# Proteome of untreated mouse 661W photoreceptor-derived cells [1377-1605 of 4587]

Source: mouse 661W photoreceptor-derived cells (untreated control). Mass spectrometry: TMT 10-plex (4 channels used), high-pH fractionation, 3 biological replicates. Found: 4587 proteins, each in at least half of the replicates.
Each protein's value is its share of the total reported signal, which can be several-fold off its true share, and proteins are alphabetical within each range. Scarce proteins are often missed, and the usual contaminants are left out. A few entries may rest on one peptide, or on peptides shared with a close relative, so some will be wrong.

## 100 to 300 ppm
gene_name	accession	protein_name
Abcc1	O35379	Multidrug resistance-associated protein 1
Acox1	Q9R0H0	Peroxisomal acyl-coenzyme A oxidase 1
Adh7	Q64437	All-trans-retinol dehydrogenase [NAD(+)] ADH7
Agps	Q8C0I1	Alkyldihydroxyacetonephosphate synthase, peroxisomal
Aldh4a1	Q8CHT0	Delta-1-pyrroline-5-carboxylate dehydrogenase, mitochondrial
Arap1	Q4LDD4	Arf-GAP with Rho-GAP domain, ANK repeat and PH domain-containing protein 1
Arhgap18	Q8K0Q5	Rho GTPase-activating protein 18
Arpc5	Q9CPW4	Actin-related protein 2/3 complex subunit 5
Asap1	Q9QWY8	Arf-GAP with SH3 domain, ANK repeat and PH domain-containing protein 1
Atp5pb	Q9CQQ7	ATP synthase peripheral stalk subunit b, mitochondrial
B2m	P01887	Beta-2-microglobulin
Bag1	Q60739	BAG family molecular chaperone regulator 1
Bckdha	P50136	2-oxoisovalerate dehydrogenase subunit alpha, mitochondrial
Ca13	Q9D6N1	Carbonic anhydrase 13
Carhsp1	Q9CR86	Calcium-regulated heat stable protein 1
Cavin2	Q63918	Caveolae-associated protein 2
Cbx3	P23198	Chromobox protein homolog 3
Ccdc22	Q9JIG7	Coiled-coil domain-containing protein 22
Cd81	P35762	CD81 antigen
Cdc16	Q8R349	Cell division cycle protein 16 homolog
Cdh2	P15116	Cadherin-2
Cdkn2c	Q60772	Cyclin-dependent kinase 4 inhibitor C
Chmp5	Q9D7S9	Charged multivesicular body protein 5
Chp1	P61022	Calcineurin B homologous protein 1
Ciapin1	F8WIK0	Anamorsin
Clybl	Q8R4N0	Citramalyl-CoA lyase, mitochondrial
Cops6	O88545	COP9 signalosome complex subunit 6
Copz1	P61924	Coatomer subunit zeta-1
Copz2	Q9JHH9	Coatomer subunit zeta-2
Cpt1a	P97742	Carnitine O-palmitoyltransferase 1, liver isoform
Crat	P47934	Carnitine O-acetyltransferase
Cryab	P23927	Alpha-crystallin B chain
Cxadr	P97792	Coxsackievirus and adenovirus receptor homolog
Cyb5r1	Q9DB73	NADH-cytochrome b5 reductase 1
Dab2	P98078	Disabled homolog 2
Dbn1	Q9QXS6	Drebrin
Dclk1	Q9JLM8	Serine/threonine-protein kinase DCLK1
Ddah1	Q9CWS0	N(G),N(G)-dimethylarginine dimethylaminohydrolase 1
Ddx17	Q3U741	DEAD (Asp-Glu-Ala-Asp) box polypeptide 17, isoform CRA_a
Ddx46	Q569Z5	Probable ATP-dependent RNA helicase DDX46
Dek	Q7TNV0	Protein DEK
Dennd4c	A6H8H2	DENN domain-containing protein 4C
Dnajc10	Q9DC23	DnaJ homolog subfamily C member 10
Dnajc3	Q91YW3	DnaJ homolog subfamily C member 3
Dnm1	P39053	Dynamin-1
Dst	Q91ZU6	Dystonin
Dvl2	Q60838	Segment polarity protein dishevelled homolog DVL-2
Dynlrb1	P62627	Dynein light chain roadblock-type 1
Efl1	Q8C0D5	Elongation factor-like GTPase 1
Eif1	P48024	Eukaryotic translation initiation factor 1
Eif4e	P63073	Eukaryotic translation initiation factor 4E
Emc8	O70378	ER membrane protein complex subunit 8
Eml4	Q3UMY5	Echinoderm microtubule-associated protein-like 4
Epha2	Q03145	Ephrin type-A receptor 2
Epm2aip1	Q8VEH5	EPM2A-interacting protein 1
Eps15	P42567	Epidermal growth factor receptor substrate 15
Erap1	Q9EQH2	Endoplasmic reticulum aminopeptidase 1
Ewsr1	Q61545	RNA-binding protein EWS
Exoc2	Q9D4H1	Exocyst complex component 2
Faf2	Q3TDN2	FAS-associated factor 2
Fhl3	Q9R059	Four and a half LIM domains protein 3
Fkbp5	Q64378	Peptidyl-prolyl cis-trans isomerase FKBP5
Fkbp8	O35465	Peptidyl-prolyl cis-trans isomerase FKBP8
Fth1	P09528	Ferritin heavy chain
Fubp1	Q91WJ8	Far upstream element-binding protein 1
Fus	P56959	RNA-binding protein FUS
Galk2	Q68FH4	N-acetylgalactosamine kinase
Galnt2	Q6PB93	Polypeptide N-acetylgalactosaminyltransferase 2
Gba1	P17439	Lysosomal acid glucosylceramidase
Gclm	O09172	Glutamate--cysteine ligase regulatory subunit
Glul	P15105	Glutamine synthetase
Gnaq	P21279	Guanine nucleotide-binding protein G(q) subunit alpha
Golgb1	E9PVZ8	Golgi autoantigen, golgin subfamily b, macrogolgin 1
Gorasp2	Q99JX3	Golgi reassembly-stacking protein 2
Gripap1	Q8VD04	GRIP1-associated protein 1
Gsdmd	Q9D8T2	Gasdermin-D
Gstz1	Q9WVL0	Maleylacetoacetate isomerase
H2-K1	P03991	H-2 class I histocompatibility antigen, K-W28 alpha chain
H3-5	P02301	Histone H3.3C
H6pd	Q8CFX1	GDH/6PGL endoplasmic bifunctional protein
Heatr5a	Q5PRF0	HEAT repeat-containing protein 5A
Hmbs	P22907	Porphobilinogen deaminase
Hmgb3	O54879	High mobility group protein B3
Hnrnpa1	P49312	Heterogeneous nuclear ribonucleoprotein A1
Hspa13	Q8BM72	Heat shock 70 kDa protein 13
Hspa14	Q99M31	Heat shock 70 kDa protein 14
Ifit1	Q64282	Antiviral innate immune response effector IFIT1
Igtp	Q9DCE9	Immunity-related GTPase family M protein 3
Isg15	Q64339	Ubiquitin-like protein ISG15
Kif15	Q6P9L6	Kinesin-like protein KIF15
Klc2	O88448	Kinesin light chain 2
Kpna4	O35343	Importin subunit alpha-3
Kpna6	O35345	Importin subunit alpha-7
Lactb2	Q99KR3	Endoribonuclease LACTB2
Lamp2	P17047	Lysosome-associated membrane glycoprotein 2
Larp1	Q6ZQ58	La-related protein 1
Lgals3bp	Q07797	Galectin-3-binding protein
Lsm12	Q9D0R8	Protein LSM12
Lsm2	O35900	U6 snRNA-associated Sm-like protein LSm2
Lsm7	Q9CQQ8	U6 snRNA-associated Sm-like protein LSm7
Ltn1	Q6A009	E3 ubiquitin-protein ligase listerin
Lztfl1	Q9JHQ5	Leucine zipper transcription factor-like protein 1
Mad2l1	Q9Z1B5	Mitotic spindle assembly checkpoint protein MAD2A
Man2b2	O54782	Epididymis-specific alpha-mannosidase
Manf	Q9CXI5	Mesencephalic astrocyte-derived neurotrophic factor
Mapre3	Q6PER3	Microtubule-associated protein RP/EB family member 3
Mbnl1	Q9JKP5	Muscleblind-like protein 1
Metap2	O08663	Methionine aminopeptidase 2
Mms19	Q9D071	MMS19 nucleotide excision repair protein homolog
Mpp1	P70290	55 kDa erythrocyte membrane protein
Mri1	Q9CQT1	Methylthioribose-1-phosphate isomerase
Mta2	Q9R190	Metastasis-associated protein MTA2
Mtrex	Q9CZU3	Exosome RNA helicase MTR4
Mvk	Q3UEB4	Mevalonate kinase
Mxra8	Q9DBV4	Matrix remodeling-associated protein 8
Myo6	V9GX76	Unconventional myosin-VI
Nap1l1	P28656	Nucleosome assembly protein 1-like 1
Napg	Q9CWZ7	Gamma-soluble NSF attachment protein
Ndc1	Q8VCB1	Nucleoporin NDC1
Nsdhl	Q9R1J0	Sterol-4-alpha-carboxylate 3-dehydrogenase, decarboxylating
Nt5c2	Q3V1L4	Cytosolic purine 5'-nucleotidase
Nucb2	P81117	Nucleobindin-2
Ogfr	Q99PG2	Opioid growth factor receptor
Oxsr1	Q6P9R2	Serine/threonine-protein kinase OSR1
Pak1	O88643	Serine/threonine-protein kinase PAK 1
Palm	Q9Z0P4	Paralemmin-1
Parp1	Q921K2	Poly [ADP-ribose] polymerase
Pccb	Q99MN9	Propionyl-CoA carboxylase beta chain, mitochondrial
Pcnp	Q6P8I4	PEST proteolytic signal-containing nuclear protein
Pdgfrb	P05622	Platelet-derived growth factor receptor beta
Pfdn6	Q03958	Prefoldin subunit 6
Pfn2	Q9JJV2	Profilin-2
Phpt1	Q9DAK9	14 kDa phosphohistidine phosphatase
Pir	Q9D711	Pirin
Pkn1	P70268	Serine/threonine-protein kinase N1
Plcg2	Q8CIH5	1-phosphatidylinositol 4,5-bisphosphate phosphodiesterase gamma-2
Plpbp	Q9Z2Y8	Pyridoxal phosphate homeostasis protein
Pmpcb	Q9CXT8	Mitochondrial-processing peptidase subunit beta
Pnpt1	Q8K1R3	Polyribonucleotide nucleotidyltransferase 1, mitochondrial
Ppm1g	Q61074	Protein phosphatase 1G
Ppme1	Q8BVQ5	Protein phosphatase methylesterase 1
Ppp1ca	P62137	Serine/threonine-protein phosphatase PP1-alpha catalytic subunit
Ppp2r5e	Q61151	Serine/threonine-protein phosphatase 2A 56 kDa regulatory subunit epsilon isoform
Ppp5c	Q60676	Serine/threonine-protein phosphatase 5
Ppt1	O88531	Palmitoyl-protein thioesterase 1
Prkaa1	Q5EG47	5'-AMP-activated protein kinase catalytic subunit alpha-1
Prkar2b	P31324	cAMP-dependent protein kinase type II-beta regulatory subunit
Prmt5	Q8CIG8	Protein arginine N-methyltransferase 5
Psip1	Q99JF8	PC4 and SFRS1-interacting protein
Psmb6	Q60692	Proteasome subunit beta type-6
Psmd9	Q9CR00	26S proteasome non-ATPase regulatory subunit 9
Psme3	P61290	Proteasome activator complex subunit 3
Psmg1	Q9JK23	Proteasome assembly chaperone 1
Ptk2	P34152	Focal adhesion kinase 1
Ptpn12	P35831	Tyrosine-protein phosphatase non-receptor type 12
Q91V76	Q91V76	Ester hydrolase C11orf54 homolog
Qki	Q9QYS9	KH domain-containing RNA-binding protein QKI
Rab12	P35283	Ras-related protein Rab-12
Rab3gap1	Q80UJ7	Rab3 GTPase-activating protein catalytic subunit
Rbbp9	O88851	Serine hydrolase RBBP9
Rfc5	Q9D0F6	Replication factor C subunit 5
Rheb	Q921J2	GTP-binding protein Rheb
Rhog	P84096	Rho-related GTP-binding protein RhoG
Rictor	Q6QI06	Rapamycin-insensitive companion of mTOR
Rnf20	Q5DTM8	E3 ubiquitin-protein ligase BRE1A
RO60	O08848	RNA-binding protein Ro60
Rpa2	Q62193	Replication protein A 32 kDa subunit
Rpa3	Q9CQ71	Replication protein A 14 kDa subunit
Rpl26	P61255	Large ribosomal subunit protein uL24
Rpl36	P47964	Large ribosomal subunit protein eL36
Rprd1b	Q9CSU0	Regulation of nuclear pre-mRNA domain-containing protein 1B
Rps21	Q9CQR2	Small ribosomal subunit protein eS21
Rps6ka5	Q8C050	Ribosomal protein S6 kinase alpha-5
Sardh	Q99LB7	Sarcosine dehydrogenase, mitochondrial
Scamp3	O35609	Secretory carrier-associated membrane protein 3
Scyl2	Q8CFE4	SCY1-like protein 2
Sephs1	Q8BH69	Selenide, water dikinase 1
Septin8	Q8CHH9	Septin-8
Sfr1	Q8BP27	Swi5-dependent recombination DNA repair protein 1 homolog
Sh3bp1	P55194	SH3 domain-binding protein 1
Slc25a24	Q8BMD8	Mitochondrial adenyl nucleotide antiporter SLC25A24
Slc5a3	Q9JKZ2	Sodium/myo-inositol cotransporter
Snrpd2	P62317	Small nuclear ribonucleoprotein Sm D2
Spag7	Q7TNE3	Sperm-associated antigen 7
Sparc	P07214	SPARC
Sqstm1	Q64337	Sequestosome-1
Srpra	Q9DBG7	Signal recognition particle receptor subunit alpha
Srrm2	Q8BTI8	Serine/arginine repetitive matrix protein 2
Srsf5	O35326	Serine/arginine-rich splicing factor 5
Stam2	O88811	Signal transducing adapter molecule 2
Stx12	Q9ER00	Syntaxin-12
Synj1	Q8CHC4	Synaptojanin-1
Tardbp	Q921F2	TAR DNA-binding protein 43
Tecr	Q9CY27	Very-long-chain enoyl-CoA reductase
Tgfbr1	Q64729	TGF-beta receptor type-1
Thumpd3	P97770	tRNA (guanine(6)-N(2))-methyltransferase THUMP3
Timeless	Q9R1X4	Protein timeless homolog
Tkfc	Q8VC30	Triokinase/FMN cyclase
Tmem263	Q9DAM7	Transmembrane protein 263
Tmlhe	Q91ZE0	Trimethyllysine dioxygenase, mitochondrial
Tmx1	Q8VBT0	Thioredoxin-related transmembrane protein 1
Tnpo2	Q99LG2	Transportin-2
Tom1l2	Q5SRX1	TOM1-like protein 2
Tp53	P02340	Cellular tumor antigen p53
Tpm1	G5E8R1	Tropomyosin 1, alpha, isoform CRA_j
Trmt2a	E9PUQ7	tRNA (uracil-5-)-methyltransferase homolog A
Tsg101	Q61187	Tumor susceptibility gene 101 protein
Ttc27	Q8CD92	Tetratricopeptide repeat protein 27
Tubb2a	Q7TMM9	Tubulin beta-2A chain
Tubgcp3	P58854	Gamma-tubulin complex component 3
Tyms	P07607	Thymidylate synthase
Uap1	Q91YN5	UDP-N-acetylhexosamine pyrophosphorylase
Ube2i	P63280	SUMO-conjugating enzyme UBC9
Ube2v2	Q9D2M8	Ubiquitin-conjugating enzyme E2 variant 2
Uchl1	Q9R0P9	Ubiquitin carboxyl-terminal hydrolase isozyme L1
Uchl5	Q9WUP7	Ubiquitin carboxyl-terminal hydrolase isozyme L5
Uqcrc2	Q9DB77	Cytochrome b-c1 complex subunit 2, mitochondrial
Usp24	B1AY13	Ubiquitin carboxyl-terminal hydrolase 24
Usp8	Q80U87	Ubiquitin carboxyl-terminal hydrolase 8
Vac14	Q80WQ2	Protein VAC14 homolog
Vasp	P70460	Vasodilator-stimulated phosphoprotein
Vps13a	Q5H8C4	Intermembrane lipid transfer protein VPS13A
Washc4	Q3UMB9	WASH complex subunit 4
Wdr44	Q6NVE8	WD repeat-containing protein 44
Wdr70	Q3TWF6	WD repeat-containing protein 70
Wwc2	Q6NXJ0	Protein WWC2
Xrn1	P97789	5'-3' exoribonuclease 1
Yars2	Q8BYL4	Tyrosine--tRNA ligase, mitochondrial
Zmpste24	Q80W54	CAAX prenyl protease 1 homolog